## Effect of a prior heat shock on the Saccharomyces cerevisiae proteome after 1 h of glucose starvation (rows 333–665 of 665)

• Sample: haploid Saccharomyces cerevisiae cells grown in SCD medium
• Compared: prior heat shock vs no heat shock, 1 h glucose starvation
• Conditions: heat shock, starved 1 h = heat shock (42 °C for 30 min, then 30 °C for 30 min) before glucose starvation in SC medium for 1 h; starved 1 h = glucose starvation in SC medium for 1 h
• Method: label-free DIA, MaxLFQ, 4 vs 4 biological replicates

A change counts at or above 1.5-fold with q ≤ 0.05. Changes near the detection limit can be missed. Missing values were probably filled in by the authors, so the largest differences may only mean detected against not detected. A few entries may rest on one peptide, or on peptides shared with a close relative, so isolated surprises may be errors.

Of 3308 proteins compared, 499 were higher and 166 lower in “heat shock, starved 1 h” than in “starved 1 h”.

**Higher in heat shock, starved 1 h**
• SMT3, Ubiquitin-like protein SMT3; 2.2x, 4/4 agree
• THO1, Protein THO1; 2.2x, 4/4 agree
• HIS1, ATP phosphoribosyltransferase; 2.2x, 4/4 agree
• ATG8; 2.2x, 4/4 agree
• GOR1, Glyoxylate reductase 1; 2.2x, 4/4 agree
• OPI10, Protein OPI10; 2.2x, 4/4 agree
• YJR142W, Uncharacterized protein YJR142W; 2.2x, 4/4 agree
• YOR289W, Uncharacterized protein YOR289W; 2.2x, 4/4 agree
• FDC1, Ferulic acid decarboxylase 1; 2.2x, 4/4 agree
• YLR257W, Uncharacterized protein YLR257W; 2.2x, 4/4 agree
• RBL2, Tubulin-specific chaperone A; 2.2x, 4/4 agree
• RCN2, Regulator of calcineurin 2; 2.2x, 4/4 agree
• NBP2, NAP1-binding protein 2; 2.1x, 4/4 agree
• PUT1, Proline dehydrogenase, mitochondrial; 2.1x, 4/4 agree
• TPO4, Polyamine transporter 4; 2.1x, 4/4 agree
• YML079W, Uncharacterized protein YML079W; 2.1x, 4/4 agree
• HSF1, Heat shock transcription factor; 2.1x, 4/4 agree
• CLC1, Clathrin light chain; 2.1x, 4/4 agree
• SHP1, UBX domain-containing protein 1; 2.1x, 4/4 agree
• TSA2, Peroxiredoxin TSA2; 2.1x, 4/4 agree
• RPA14, DNA-directed RNA polymerase I subunit RPA14; 2.1x, 4/4 agree
• TPM2, Tropomyosin-2; 2.1x, 4/4 agree
• VHS2, Protein VHS2; 2.1x, 4/4 agree
• PDI1, Protein disulfide-isomerase; 2.1x, 4/4 agree
• BTN2, Protein BTN2; 2.1x, 4/4 agree
• SGT2, Small glutamine-rich tetratricopeptide repeat-containing protein 2; 2.1x, 4/4 agree
• MET3, Sulfate adenylyltransferase; 2.1x, 4/4 agree
• YRO2, Protein YRO2; 2.1x, 4/4 agree
• CCP1, Cytochrome c peroxidase, mitochondrial; 2.1x, 4/4 agree
• LSB1, LAS seventeen-binding protein 1; 2.1x, 4/4 agree
• SOD1, Superoxide dismutase [Cu-Zn]; 2.1x, 4/4 agree
• PBI2; 2.1x, 4/4 agree
• LRE1, Laminarase-resistance protein LRE1; 2.1x, 4/4 agree
• RAF1, Trans-acting factor D; 2.1x, 4/4 agree
• GDH1, NADP-specific glutamate dehydrogenase 1; 2.1x, 4/4 agree
• YMR074C, Uncharacterized protein YMR074C; 2.1x, 4/4 agree
• SIL1, Nucleotide exchange factor SIL1; 2.1x, 4/4 agree
• ATH1, Periplasmic acid trehalase ATH1; 2.1x, 4/4 agree
• RRT2, Diphthine methyltransferase; 2.1x, 4/4 agree
• FIP1, Pre-mRNA polyadenylation factor FIP1; 2.1x, 4/4 agree
• SFA1, S-(hydroxymethyl)glutathione dehydrogenase; 2.1x, 4/4 agree
• CUZ1, CDC48-associated ubiquitin-like/zinc finger protein 1; 2.1x, 4/4 agree
• YKL091C, CRAL-TRIO domain-containing protein YKL091C; 2.1x, 4/4 agree
• CHZ1; 2x, 4/4 agree
• YDL086W, Putative carboxymethylenebutenolidase; 2x, 4/4 agree
• PRB1, Cerevisin; 2x, 4/4 agree
• FRD1, Fumarate reductase 1; 2x, 4/4 agree
• LYS9, Saccharopine dehydrogenase [NADP(+), L-glutamate-forming]; 2x, 4/4 agree
• HXK1, Hexokinase-1; 2x, 4/4 agree
• MET22, 3'(2'),5'-bisphosphate nucleotidase; 2x, 4/4 agree
• IGO1, mRNA stability protein IGO1; 2x, 4/4 agree
• YNK1, Nucleoside diphosphate kinase; 2x, 4/4 agree
• GAD1, Glutamate decarboxylase; 2x, 4/4 agree
• PMI40, Mannose-6-phosphate isomerase; 2x, 4/4 agree
• GPP2, Glycerol-1-phosphate phosphohydrolase 2; 2x, 4/4 agree
• HSP150; 2x, 4/4 agree
• PEX19; 2x, 4/4 agree
• ADD37, Alpha1-proteinase inhibitor-degradation deficient protein 37; 2x, 4/4 agree
• AZF1, Transcription factor AZF1; 2x, 4/4 agree
• NUP42, Nucleoporin NUP42; 2x, 4/4 agree
• NTC20, Pre-mRNA-splicing factor NTC20; 2x, 4/4 agree
• SLK19, Kinetochore protein SLK19; 2x, 4/4 agree
• PST1; 2x, 4/4 agree
• YSA1, ADP-ribose pyrophosphatase; 2x, 4/4 agree
• PRE3, Proteasome subunit beta type-1; 2x, 4/4 agree
• MVD1, Diphosphomevalonate decarboxylase; 2x, 4/4 agree
• PUN1, Protein PUN1; 2x, 4/4 agree
• ERO1, Endoplasmic oxidoreductin-1; 2x, 4/4 agree
• SML1, Ribonucleotide reductase inhibitor protein SML1; 1.9x, 4/4 agree
• BUD21, U3 small nucleolar RNA-associated protein 16; 1.9x, 4/4 agree
• EDE1, EH domain-containing and endocytosis protein 1; 1.9x, 4/4 agree
• PUP1, Proteasome subunit beta type-2; 1.9x, 4/4 agree
• DIA1, Protein DIA1; 1.9x, 4/4 agree
• TOA1, Transcription initiation factor IIA large subunit; 1.9x, 4/4 agree
• DLD2, D-2-hydroxyglutarate--pyruvate transhydrogenase DLD2; 1.9x, 4/4 agree
• YFR016C, Uncharacterized protein YFR016C; 1.9x, 4/4 agree
• GPH1, Glycogen phosphorylase; 1.9x, 4/4 agree
• IAH1, Isoamyl acetate-hydrolyzing esterase; 1.9x, 4/4 agree
• NHP6B, Non-histone chromosomal protein 6B; 1.9x, 4/4 agree
• YGR250C, Uncharacterized RNA-binding protein YGR250C; 1.9x, 4/4 agree
• ARO8, Aromatic/aminoadipate aminotransferase 1; 1.9x, 4/4 agree
• MED4, Mediator of RNA polymerase II transcription subunit 4; 1.9x, 4/4 agree
• REE1, Regulation of enolase protein 1; 1.9x, 4/4 agree
• STF1, F(1)-ATPase inhibitor STF1, mitochondrial; 1.9x, 4/4 agree
• ACH1, Acetyl-CoA hydrolase; 1.9x, 4/4 agree
• GLR1, Glutathione reductase; 1.9x, 4/4 agree
• PHO8, Repressible alkaline phosphatase; 1.9x, 4/4 agree
• DID2, Vacuolar protein-sorting-associated protein 46; 1.9x, 4/4 agree
• YGR127W, Uncharacterized protein YGR127W; 1.9x, 4/4 agree
• INH1, F(1)-ATPase inhibitor IF(1), mitochondrial; 1.9x, 4/4 agree
• PIB1, E3 ubiquitin-protein ligase PIB1; 1.9x, 4/4 agree
• THR4, Threonine synthase; 1.9x, 4/4 agree
• YHI9, Uncharacterized isomerase YHI9; 1.9x, 4/4 agree
• RAD23, UV excision repair protein RAD23; 1.9x, 4/4 agree
• SPS19, Peroxisomal 2,4-dienoyl-CoA reductase SPS19 [(3E)-enoyl-CoA-producing]; 1.9x, 4/4 agree
• IKS1, Probable serine/threonine-protein kinase IKS1; 1.9x, 4/4 agree
• CWC15, Pre-mRNA-splicing factor CWC15; 1.9x, 4/4 agree
• SHM2, Serine hydroxymethyltransferase, cytosolic; 1.9x, 4/4 agree
• SSE2, Heat shock protein homolog SSE2; 1.9x, 4/4 agree
• PLB1, Lysophospholipase 1; 1.9x, 4/4 agree
• FYV8, Protein FYV8; 1.9x, 4/4 agree
• CAR2, Ornithine aminotransferase; 1.9x, 4/4 agree
• DAL3, Ureidoglycolate lyase; 1.9x, 4/4 agree
• SER1, Phosphoserine aminotransferase; 1.9x, 4/4 agree
• CPR1, Peptidyl-prolyl cis-trans isomerase; 1.9x, 4/4 agree
• HMX1, Heme-binding protein HMX1; 1.9x, 4/4 agree
• GCV1, Aminomethyltransferase, mitochondrial; 1.9x, 4/4 agree
• PDX3, Pyridoxamine 5'-phosphate oxidase; 1.9x, 4/4 agree
• IES5, Ino eighty subunit 5; 1.9x, 4/4 agree
• NTH1, Cytosolic neutral trehalase; 1.9x, 4/4 agree
• MLC1, Myosin light chain 1; 1.9x, 4/4 agree
• YAT1, Putative mitochondrial carnitine O-acetyltransferase; 1.9x, 4/4 agree
• YPR127W, Putative pyridoxal reductase; 1.8x, 4/4 agree
• SHB17, Sedoheptulose 1,7-bisphosphatase; 1.8x, 4/4 agree
• NSP1, Nucleoporin NSP1; 1.8x, 4/4 agree
• CAT8, Regulatory protein CAT8; 1.8x, 4/4 agree
• CRZ1, Transcriptional regulator CRZ1; 1.8x, 4/4 agree
• VPS51, Vacuolar protein sorting-associated protein 51; 1.8x, 4/4 agree
• FYV6, Protein FYV6; 1.8x, 4/4 agree
• SNF7, Vacuolar-sorting protein SNF7; 1.8x, 4/4 agree
• YAP3, AP-1-like transcription factor YAP3; 1.8x, 4/4 agree
• EPO1; 1.8x, 4/4 agree
• YCR051W, Ankyrin repeat-containing protein YCR051W; 1.8x, 4/4 agree
• FPR2, Peptidyl-prolyl cis-trans isomerase FPR2; 1.8x, 4/4 agree
• ECM1, Shuttling pre-60S factor ECM1; 1.8x, 4/4 agree
• HMF1, Protein HMF1; 1.8x, 4/4 agree
• RDL1, Thiosulfate:glutathione sulfurtransferase; 1.8x, 4/4 agree
• SCD6, Protein SCD6; 1.8x, 4/4 agree
• SGM1, Protein SGM1; 1.8x, 4/4 agree
• BUG1, Binder of USO1 and GRH1 protein 1; 1.8x, 4/4 agree
• HEM13, Oxygen-dependent coproporphyrinogen-III oxidase; 1.8x, 4/4 agree
• BBC1, Myosin tail region-interacting protein MTI1; 1.8x, 4/4 agree
• CPP1, Lipid-anchored plasma membrane protein CPP1; 1.8x, 4/4 agree
• ZPR1, Zinc finger chaperone ZPR1; 1.8x, 4/4 agree
• VPS24, Vacuolar protein-sorting-associated protein 24; 1.8x, 4/4 agree
• BNI5, Bud neck protein 5; 1.8x, 4/4 agree
• YOR238W, Uncharacterized protein YOR238W; 1.8x, 4/4 agree
• ARC15, Actin-related protein 2/3 complex subunit 5; 1.8x, 4/4 agree
• TIM9, Mitochondrial import inner membrane translocase subunit TIM9; 1.8x, 4/4 agree
• ARG8, Acetylornithine aminotransferase, mitochondrial; 1.8x, 4/4 agree
• ZWF1, Glucose-6-phosphate 1-dehydrogenase; 1.8x, 4/4 agree
• MFB1, Mitochondrial F-box protein MFB1; 1.8x, 4/4 agree
• YHR202W, Uncharacterized protein YHR202W; 1.8x, 4/4 agree
• PGK1, Phosphoglycerate kinase; 1.8x, 4/4 agree
• YGR130C, Uncharacterized protein YGR130C; 1.8x, 4/4 agree
• ESC1, Silent chromatin protein ESC1; 1.8x, 4/4 agree
• HSP10, 10 kDa heat shock protein, mitochondrial; 1.8x, 4/4 agree
• RAD2, DNA repair protein RAD2; 1.8x, 4/4 agree
• ZEO1, Protein ZEO1; 1.8x, 4/4 agree
• TRR2, Thioredoxin reductase 2, mitochondrial; 1.8x, 4/4 agree
• HOM6, Homoserine dehydrogenase; 1.8x, 4/4 agree
• YKL023W, Uncharacterized protein YKL023W; 1.8x, 4/4 agree
• PUT2, Delta-1-pyrroline-5-carboxylate dehydrogenase, mitochondrial; 1.8x, 4/4 agree
• YPR1, Aldehyde reductase YPR1; 1.8x, 4/4 agree
• ADE13, Adenylosuccinate lyase; 1.8x, 4/4 agree
• YPL150W, Putative serine/threonine-protein kinase YPL150W; 1.8x, 4/4 agree
• DFR1, Dihydrofolate reductase; 1.8x, 4/4 agree
• SLF1, Protein SLF1; 1.7x, 4/4 agree
• TOS1, Probable circularly permuted 1,3-beta-glucanase TOS1; 1.7x, 4/4 agree
• POL30, Proliferating cell nuclear antigen; 1.7x, 4/4 agree
• SDS24; 1.7x, 4/4 agree
• DUT1, Deoxyuridine 5'-triphosphate nucleotidohydrolase; 1.7x, 4/4 agree
• CDC37, Hsp90 co-chaperone Cdc37; 1.7x, 4/4 agree
• LAP2, Leucine aminopeptidase 2; 1.7x, 4/4 agree
• FCY1, Cytosine deaminase; 1.7x, 4/4 agree
• AIM3; 1.7x, 4/4 agree
• YOR020W-A, Uncharacterized protein YOR020W-A; 1.7x, 4/4 agree
• PRX1, Peroxiredoxin PRX1, mitochondrial; 1.7x, 4/4 agree
• PXL1, Paxillin-like protein 1; 1.7x, 4/4 agree
• YBL055C, Deoxyribonuclease Tat-D; 1.7x, 4/4 agree
• REX2, Oligoribonuclease, mitochondrial; 1.7x, 4/4 agree
• PHO13, 4-nitrophenylphosphatase; 1.7x, 4/4 agree
• FAT3; 1.7x, 4/4 agree
• SNZ1, Pyridoxal 5'-phosphate synthase subunit SNZ1; 1.7x, 4/4 agree
• FLC3, Putative flavin carrier protein 3; 1.7x, 4/4 agree
• UFO1, Ubiquitin ligase complex F-box protein UFO1; 1.7x, 4/4 agree
• DUG1, Cys-Gly metallodipeptidase DUG1; 1.7x, 4/4 agree
• YDR262W, FAS1 domain-containing protein YDR262W; 1.7x, 4/4 agree
• HEM2, Delta-aminolevulinic acid dehydratase; 1.7x, 4/4 agree
• YER010C, 4-hydroxy-4-methyl-2-oxoglutarate aldolase; 1.7x, 4/4 agree
• MIG1, Regulatory protein MIG1; 1.7x, 4/4 agree
• SYF2, Pre-mRNA-splicing factor SYF2; 1.7x, 4/4 agree
• MPM1; 1.7x, 4/4 agree
• PAN5, 2-dehydropantoate 2-reductase; 1.7x, 4/4 agree
• CRH1, Congo red hypersensitive protein 1; 1.7x, 4/4 agree
• AAT2, Aspartate aminotransferase, cytoplasmic; 1.7x, 4/4 agree
• YMR196W, Uncharacterized protein YMR196W; 1.7x, 4/4 agree
• TIM10, Mitochondrial import inner membrane translocase subunit TIM10; 1.7x, 4/4 agree
• IPP1, Inorganic pyrophosphatase; 1.7x, 4/4 agree
• APE2, Aminopeptidase 2, mitochondrial; 1.7x, 4/4 agree
• ARK1, Actin-regulating kinase 1; 1.7x, 4/4 agree
• SLU7, Pre-mRNA-splicing factor SLU7; 1.7x, 4/4 agree
• TIM8, Mitochondrial import inner membrane translocase subunit TIM8; 1.7x, 4/4 agree
• CMD1, Calmodulin; 1.7x, 4/4 agree
• SNU23, 23 kDa U4/U6.U5 small nuclear ribonucleoprotein component; 1.7x, 4/4 agree
• CUE5, Ubiquitin-binding protein CUE5; 1.7x, 4/4 agree
• ADE17, Bifunctional purine biosynthesis protein ADE17; 1.7x, 4/4 agree
• RSA3, Ribosome assembly protein 3; 1.7x, 4/4 agree
• MSO1, Protein MSO1; 1.7x, 4/4 agree
• GON7, EKC/KEOPS complex subunit GON7; 1.7x, 4/4 agree
• SYN8, Syntaxin-8; 1.7x, 4/4 agree
• SSP120, Protein SSP120; 1.7x, 4/4 agree
• APE3, Aminopeptidase Y; 1.7x, 4/4 agree
• YOL098C, Uncharacterized protein YOL098C; 1.7x, 4/4 agree
• SKP1, Suppressor of kinetochore protein 1; 1.7x, 4/4 agree
• AAP1, Alanine/arginine aminopeptidase; 1.7x, 4/4 agree
• CWH41, Mannosyl-oligosaccharide glucosidase; 1.7x, 4/4 agree
• BIK1, Nuclear fusion protein BIK1; 1.7x, 4/4 agree
• EIS1; 1.7x, 4/4 agree
• NCE103, Carbonic anhydrase; 1.7x, 4/4 agree
• CDC19, Pyruvate kinase 1; 1.7x, 4/4 agree
• CKS1, Cyclin-dependent kinases regulatory subunit; 1.7x, 4/4 agree
• GLO4, Hydroxyacylglutathione hydrolase, mitochondrial; 1.7x, 4/4 agree
• PRO2, Gamma-glutamyl phosphate reductase; 1.7x, 4/4 agree
• PCL7, PHO85 cyclin-7; 1.7x, 4/4 agree
• GIM3, Prefoldin subunit 4; 1.7x, 4/4 agree
• NHP6A, Non-histone chromosomal protein 6A; 1.7x, 4/4 agree
• HOM2, Aspartate-semialdehyde dehydrogenase; 1.7x, 4/4 agree
• YOL057W, Probable dipeptidyl peptidase 3; 1.7x, 4/4 agree
• APE4, Aspartyl aminopeptidase 4; 1.7x, 4/4 agree
• PIB2, Glutamine sensor PIB2; 1.7x, 4/4 agree
• RPN14, 26S proteasome regulatory subunit RPN14; 1.6x, 4/4 agree
• GSH2, Glutathione synthetase GSH2; 1.6x, 4/4 agree
• ARG1, Argininosuccinate synthase; 1.6x, 4/4 agree
• HAM1, Inosine triphosphate pyrophosphatase; 1.6x, 4/4 agree
• EAP1, Protein EAP1; 1.6x, 4/4 agree
• NTF2, Nuclear transport factor 2; 1.6x, 4/4 agree
• MDG1; 1.6x, 4/4 agree
• GCV2, Glycine dehydrogenase (decarboxylating), mitochondrial; 1.6x, 4/4 agree
• COA6, Cytochrome c oxidase assembly factor 6; 1.6x, 4/4 agree
• MXR1, Peptide methionine sulfoxide reductase; 1.6x, 4/4 agree
• BDH1, (R,R)-butanediol dehydrogenase; 1.6x, 4/4 agree
• SOL3; 1.6x, 4/4 agree
• MPD1, Protein disulfide-isomerase MPD1; 1.6x, 4/4 agree
• RAD52, DNA repair and recombination protein RAD52; 1.6x, 4/4 agree
• PRP9, Pre-mRNA-splicing factor PRP9; 1.6x, 4/4 agree
• HEM12, Uroporphyrinogen decarboxylase; 1.6x, 4/4 agree
• PHA2, Probable prephenate dehydratase; 1.6x, 4/4 agree
• VAC7, Vacuolar segregation protein 7; 1.6x, 4/4 agree
• SDS3, Transcriptional regulatory protein SDS3; 1.6x, 4/4 agree
• ADH6, NADP-dependent alcohol dehydrogenase 6; 1.6x, 4/4 agree
• SLM1, Phosphatidylinositol 4,5-bisphosphate-binding protein SLM1; 1.6x, 4/4 agree
• REG1, Resistance to glucose repression protein 1; 1.6x, 4/4 agree
• CDC16, Anaphase-promoting complex subunit CDC16; 1.6x, 4/4 agree
• MTD1, Methylenetetrahydrofolate dehydrogenase [NAD(+)]; 1.6x, 4/4 agree
• CWC21, Pre-mRNA-splicing factor CWC21; 1.6x, 4/4 agree
• BIL1; 1.6x, 4/4 agree
• SOK2, Protein SOK2; 1.6x, 4/4 agree
• SSA2, Heat shock protein SSA2; 1.6x, 4/4 agree
• LTV1, Protein LTV1; 1.6x, 4/4 agree
• YLR361C-A, Uncharacterized protein YLR361C-A; 1.6x, 4/4 agree
• PRP45, Pre-mRNA-processing protein 45; 1.6x, 4/4 agree
• GRX2, Glutaredoxin-2; 1.6x, 4/4 agree
• SDH7, Succinate dehydrogenase assembly factor 3, mitochondrial; 1.6x, 4/4 agree
• RPC10, DNA-directed RNA polymerases I, II, and III subunit RPABC4; 1.6x, 4/4 agree
• KEL1, Kelch repeat-containing protein 1; 1.6x, 4/4 agree
• SWC5, SWR1-complex protein 5; 1.6x, 4/4 agree
• CPR5, Peptidyl-prolyl cis-trans isomerase D; 1.6x, 4/4 agree
• YAP1, AP-1-like transcription factor YAP1; 1.6x, 4/4 agree
• COX6, Cytochrome c oxidase subunit 6, mitochondrial; 1.6x, 4/4 agree
• RTG3, Retrograde regulation protein 3; 1.6x, 4/4 agree
• CRP1; 1.6x, 4/4 agree
• MRPL33, Large ribosomal subunit protein uL30m; 1.6x, 4/4 agree
• VHS3, Phosphopantothenoylcysteine decarboxylase subunit VHS3; 1.6x, 4/4 agree
• TPO1, Polyamine transporter 1; 1.6x, 4/4 agree
• RAD16, DNA repair protein RAD16; 1.6x, 4/4 agree
• PGI1, Glucose-6-phosphate isomerase; 1.6x, 4/4 agree
• BGL2, Glucan 1,3-beta-glucosidase; 1.6x, 4/4 agree
• RRM3, ATP-dependent DNA helicase RRM3; 1.6x, 4/4 agree
• NUP60, Nucleoporin NUP60; 1.6x, 4/4 agree
• CWC2, Pre-mRNA-splicing factor CWC2; 1.6x, 4/4 agree
• RFS1, Protein RFS1; 1.6x, 4/4 agree
• SDH5; 1.6x, 4/4 agree
• YPL247C, WD repeat-containing protein YPL247C; 1.6x, 4/4 agree
• URA3, Orotidine 5'-phosphate decarboxylase; 1.6x, 4/4 agree
• CMK2, Calcium/calmodulin-dependent protein kinase II; 1.6x, 4/4 agree
• FMS1, Polyamine oxidase FMS1; 1.6x, 4/4 agree
• AHP1, Peroxiredoxin AHP1; 1.6x, 4/4 agree
• HUA1, Proline-rich protein HUA1; 1.6x, 4/4 agree
• NIF3, NGG1-interacting factor 3; 1.6x, 4/4 agree
• PET191, Mitochondrial protein PET191; 1.6x, 4/4 agree
• SAM4, Homocysteine S-methyltransferase 2; 1.6x, 4/4 agree
• SDS22, Protein phosphatase 1 regulatory subunit SDS22; 1.6x, 4/4 agree
• IVY1, Protein IVY1; 1.6x, 4/4 agree
• CPR3, Peptidyl-prolyl cis-trans isomerase C, mitochondrial; 1.6x, 4/4 agree
• CNB1, Calcineurin subunit B; 1.6x, 4/4 agree
• JEM1, DnaJ-like chaperone JEM1; 1.6x, 4/4 agree
• PIN4, RNA-binding protein PIN4; 1.6x, 4/4 agree
• FOX2, Peroxisomal hydratase-dehydrogenase-epimerase; 1.6x, 4/4 agree
• SNU66, 66 kDa U4/U6.U5 small nuclear ribonucleoprotein component; 1.6x, 4/4 agree
• MRPL31, Large ribosomal subunit protein mL60; 1.6x, 4/4 agree
• RKI1; 1.6x, 4/4 agree
• MDH1, Malate dehydrogenase, mitochondrial; 1.6x, 4/4 agree
• PFK26, 6-phosphofructo-2-kinase 1; 1.5x, 4/4 agree
• MRPL40, Large ribosomal subunit protein uL24m; 1.5x, 4/4 agree
• DEF1; 1.5x, 4/4 agree
• SWA2, Auxilin-like clathrin uncoating factor SWA2; 1.5x, 4/4 agree
• ADO1, Adenosine kinase; 1.5x, 4/4 agree
• MPP6, M-phase phosphoprotein 6 homolog; 1.5x, 4/4 agree
• VRP1, Verprolin; 1.5x, 4/4 agree
• RAS2, Ras-like protein 2; 1.5x, 4/4 agree
• MHO1, MEMO1 family protein MHO1; 1.5x, 4/4 agree
• CBF1, Centromere-binding protein 1; 1.5x, 4/4 agree
• SCW4, Probable family 17 glucosidase SCW4; 1.5x, 4/4 agree
• AIM21; 1.5x, 4/4 agree
• MDJ1, DnaJ homolog 1, mitochondrial; 1.5x, 4/4 agree
• CDC31, Cell division control protein 31; 1.5x, 4/4 agree
• LCL2; 1.5x, 4/4 agree
• PST2, Protoplast secreted protein 2; 1.5x, 4/4 agree
• PAL1, Protein PAL1; 1.5x, 4/4 agree
• DOS2, Protein DOS2; 1.5x, 4/4 agree
• RPO26, DNA-directed RNA polymerases I, II, and III subunit RPABC2; 1.5x, 4/4 agree
• YER156C, MYG1 protein YER156C; 1.5x, 4/4 agree
• DDI1, DNA damage-inducible protein 1; 1.5x, 4/4 agree
• MIA40, Mitochondrial intermembrane space import and assembly protein 40; 1.5x, 4/4 agree
• RPB9, DNA-directed RNA polymerase II subunit RPB9; 1.5x, 4/4 agree
• MLC2, Myosin light chain 2; 1.5x, 4/4 agree
• YDR239C, Uncharacterized protein YDR239C; 1.5x, 4/4 agree
• ECM33; 1.5x, 4/4 agree
• SPE3, Spermidine synthase SPE3; 1.5x, 4/4 agree
• DID4, DOA4-independent degradation protein 4; 1.5x, 4/4 agree
• LSC2, Succinate--CoA ligase [ADP-forming] subunit beta, mitochondrial; 1.5x, 4/4 agree
• GIS1, Transcriptional activator/repressor GIS1; 1.5x, 4/4 agree
• RAD9, DNA repair protein RAD9; 1.5x, 4/4 agree
• ACF2, Glucan endo-1,3-beta-D-glucosidase 2; 1.5x, 4/4 agree
• NAS2, Probable 26S proteasome regulatory subunit p27; 1.5x, 4/4 agree
• RDL2, Thiosulfate sulfurtransferase RDL2, mitochondrial; 1.5x, 4/4 agree
• GFD1, mRNA transport factor GFD1; 1.5x, 4/4 agree
• BUD13, Pre-mRNA-splicing factor CWC26; 1.5x, 4/4 agree
• PET10, Protein PET10; 1.5x, 4/4 agree
• LEO1, RNA polymerase-associated protein LEO1; 1.5x, 4/4 agree
• GNA1, Glucosamine 6-phosphate N-acetyltransferase; 1.5x, 4/4 agree
• ENO2, Enolase 2; 1.5x, 4/4 agree